## FIS1, Mitochondrial fission 1 protein, Saccharomyces cerevisiae

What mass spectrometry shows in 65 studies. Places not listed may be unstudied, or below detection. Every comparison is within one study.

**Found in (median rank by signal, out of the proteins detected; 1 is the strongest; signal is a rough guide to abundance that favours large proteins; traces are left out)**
- colonies	#1100 of 2500 (1 study)
- cultured cells	#1400 of 3600 (52 studies, middle half 1100 to 1900)
- meiotic cells	#1200 of 2600 (1 study)

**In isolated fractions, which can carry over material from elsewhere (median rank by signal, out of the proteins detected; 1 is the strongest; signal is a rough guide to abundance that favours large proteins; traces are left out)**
- cultured cells, mitochondria	#270 of 2600 (7 studies, 140 to 710)
- cultured cells, nucleus	#720 of 3300 (1 study)

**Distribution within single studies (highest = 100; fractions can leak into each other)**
- fractions of cultured cells: ER membranes, Rtn1 immunoisolation 100, carbonate-washed membranes 61, crude membranes 33, whole 19
- fractions of cultured cells: 3,000 g pellet 100, 1,000 g pellet 86, 6,000 g pellet 41, 12,000 g pellet 5, down to 24,000 g pellet 2

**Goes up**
- Saccharomyces cerevisiae cultures (total lysate) | 42 °C for 30 min vs 25 °C | quantified only in 42 °C (n=3)
- Saccharomyces cerevisiae chemostat cultures at dilution rate 0.2 per hour | nitrogen limitation (C/N 30) vs carbon limitation | 1.4x (n=2)
- Saccharomyces cerevisiae chemostat cultures at dilution rate 0.2 per hour | nitrogen limitation (C/N 50) vs carbon limitation | 1.6x (n=2)
- Saccharomyces cerevisiae BY4741 cells grown in YPD | 41°C for 4 h vs 25°C, in wild-type | 1.8x (n=3)
- Saccharomyces cerevisiae cells | ethanol vs glucose as carbon source, wild type | 3.8x (n=4)
- mitochondria isolated from Saccharomyces cerevisiae YPH499 cells | 37 °C vs 23 °C in wild type | 1.7x (n=4)

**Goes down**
- Saccharomyces cerevisiae cells | 2 h recovery vs YPE growth, wild type | 1.7x (n=3)
- clarified lysate of Saccharomyces cerevisiae BY4742 cells from log-phase culture | desiccated and rehydrated soluble fraction vs total lysate | 1.8x (n=3)

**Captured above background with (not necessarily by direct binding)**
- streptavidin pull-downs of biotinylated proteins from isolated mitochondria of Saccharomyces cerevisiae | intermembrane space APEX vs no APEX, wild type | quantified only in WT IMS-APEX (n=4)